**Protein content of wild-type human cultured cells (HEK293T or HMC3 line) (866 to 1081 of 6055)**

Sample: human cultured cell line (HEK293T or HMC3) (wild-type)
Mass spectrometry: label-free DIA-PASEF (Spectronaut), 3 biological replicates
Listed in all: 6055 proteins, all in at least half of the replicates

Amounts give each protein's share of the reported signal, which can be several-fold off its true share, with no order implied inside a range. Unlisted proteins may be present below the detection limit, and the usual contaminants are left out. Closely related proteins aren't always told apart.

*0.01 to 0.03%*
ACBD3 [Q9H3P7]
ACIN1 [S4R3H4]
ACO2 [Q99798]
AGK [Q53H12]
AIMP2 [Q13155]
ALDH2 [P05091]
ALDH7A1 [P49419]
ALDH9A1 [P49189]
AP1M1 [Q9BXS5]
ARL6IP5 [O75915]
ARPC2 [O15144]
ATXN10 [Q9UBB4]
ATXN2L [Q8WWM7]
B3KNC3 Nucleolar complex protein 2 homolog
B4DUD6 Septin
BCAP31 [P51572]
BLVRA [P53004]
BPNT1 [O95861]
CAND2 [O75155]
CCAR2 [Q8N163]
CD2BP2 [O95400]
CDC42 [P60953]
CDK1 [P06493]
CDK4 [P11802]
CHD4 [A0A2R8Y521]
CIAPIN1 [Q6FI81]
CIRBP [Q14011]
CKAP5 [Q14008]
CLIC4 [Q9Y696]
CLPB [Q9H078]
CLUH [A0A494C0R8]
CNDP2 [Q96KP4]
CNN3 [Q15417]
CNP [P09543]
COA4 [Q9NYJ1]
COPG2 [Q9UBF2]
COPS4 [Q9BT78]
COPS8 [Q99627]
COX6B1 [P14854]
COX7C [P15954]
CPNE1 [Q99829]
CPOX [P36551]
CPSF7 [Q8N684]
CSNK2B [P67870]
CTNNBL1 [Q8WYA6]
CYB5B [O43169]
CYB5R3 [P00387]
CYP51A1 [Q16850]
DARS2 [Q6PI48]
DDOST [P39656]
DDX19A [Q9NUU7]
DDX27 [Q96GQ7]
DDX42 [Q86XP3]
DDX46 [Q7L014]
DFFA [O00273]
DHX30 [Q7L2E3]
DLST [P36957]
DMXL1 [Q9Y485]
DNAJB1 [P25685]
DNAJC7 [Q99615]
DNM2 [P50570]
DNMT1 [P26358]
DSG2 [Q14126]
DYNLL1 [P63167]
EDC3 [Q96F86]
EIF3K [Q9UBQ5]
EIF3L [Q9Y262]
EIF4G2 [P78344]
ELAC2 [Q9BQ52]
ENSA [O43768]
EXOSC3 [Q9NQT5]
EXOSC6 [Q5RKV6]
EXOSC7 [Q15024]
FH [P07954]
FTSJ3 [Q8IY81]
G3BP2 [Q9UN86]
GAR1 [Q9NY12]
GDI1 [P31150]
GFM1 [Q96RP9]
GMPPB [Q9Y5P6]
GNAI2 [P04899]
GOT1 [P17174]
GRPEL1 [Q9HAV7]
GRSF1 [Q12849]
GSTM3 [P21266]
H1-10 [Q92522]
HDLBP [A0A024R4E5]
HEATR1 [B2RWN5]
HEXB [A0A024RAJ6]
HM13 [Q8TCT9]
HMGN1 [P05114]
HNRNPUL2 [Q1KMD3]
HTATSF1 [O43719]
HUWE1 [Q7Z6Z7]
IDE [P14735]
IK [Q13123]
LAP3 [P28838]
LONP1 [B3KU28]
LSM6 [P62312]
LUC7L [Q9NQ29]
LUC7L3 [O95232]
LYAR [Q9NX58]
MAP2K1 [Q02750]
MAT2B [Q9NZL9]
MTA1 [Q13330]
MTHFD1L [A0A087WVM4]
MTPN [P58546]
NAPA [P54920]
NAT10 [Q9H0A0]
NAXE [Q8NCW5]
NCBP1 [Q09161]
NDUFB10 [O96000]
NDUFB11 [Q9NX14]
NDUFS1 [P28331]
NDUFS3 [O75489]
NEDD8-MDP1 [E9PL57]
NENF [Q9UMX5]
NHERF1 [O14745]
NKRF [A0A8I5KX72]
NQO1 [P15559]
NSF [P46459]
NTPCR [Q9BSD7]
NUP107 [P57740]
NUP37 [Q8NFH4]
NUP62 [P37198]
OGT [O15294]
ORC1 [Q13415]
OTUB1 [Q96FW1]
PAFAH1B1 [P43034]
PBDC1 [Q9BVG4]
PDAP1 [Q13442]
PDLIM1 [O00151]
PES1 [O00541]
PFKP [Q01813]
PFN2 [P35080]
PGLS [O95336]
PHF6 [Q8IWS0]
PIN4 [Q9Y237]
PMPCB [O75439]
POLA1 [P09884]
PPAT [Q06203]
PPIH [O43447]
PPM1G [O15355]
PRMT3 [O60678]
PRPF40A [O75400]
PRPSAP2 [O60256]
PSMB7 [Q99436]
PSMD12 [O00232]
PSMD14 [O00487]
PSMD8 [R4GMR5]
PSME1 [Q06323]
RANBP2 [P49792]
RBM12 [Q9NTZ6]
RBM25 [P49756]
RBM4 [Q9BWF3]
RCN1 [Q15293]
REEP5 [Q00765]
RFC2 [P35250]
RNPEP [Q9H4A4]
RPA3 [P35244]
RPF2 [Q9H7B2]
RRP1 [P56182]
RRP12 [Q5JTH9]
RRP9 [O43818]
SAP18 [O00422]
SCP2 [P22307]
SDHB [P21912]
SEC61G [P60059]
SEPTIN11 [Q9NVA2]
SEPTIN9 [Q9UHD8]
SF3B4 [Q15427]
SF3B6 [Q9Y3B4]
SH3GL1 [Q99961]
SLC25A13 [Q9UJS0]
SMC2 [O95347]
SMC3 [Q9UQE7]
SNX1 [Q13596]
SNX2 [O60749]
SNX3 [O60493]
SON [P18583]
SRP54 [P61011]
SRPRB [Q9Y5M8]
SRRM1 [Q8IYB3]
STAT1 [P42224]
SUGP2 [Q8IX01]
SUMO1 [P63165]
TBL3 [Q12788]
TFAM [Q00059]
TFRC [P02786]
THOC2 [Q8NI27]
THOC3 [Q96J01]
TIAL1 [Q01085]
TIMM44 [O43615]
TIMM8A [O60220]
TOMM20 [Q15388]
TRA2A [Q13595]
TRIM25 [Q14258]
TRMT10C [Q7L0Y3]
TRMT112 [Q9UI30]
TUBB6 [Q9BUF5]
TUBG1 [P23258]
TXLNA [P40222]
UBE2C [O00762]
UBE2T [Q9NPD8]
UBQLN1 [Q9UMX0]
UBXN1 [Q04323]
UCK2 [Q9BZX2]
UFC1 [Q9Y3C8]
VARS1 [P26640]
VPS4A [Q9UN37]
WDR12 [Q9GZL7]
WDR3 [Q9UNX4]
WDR36 [Q8NI36]
ZC3H15 [Q8WU90]
ZW10 [O43264]
ZYX [Q15942]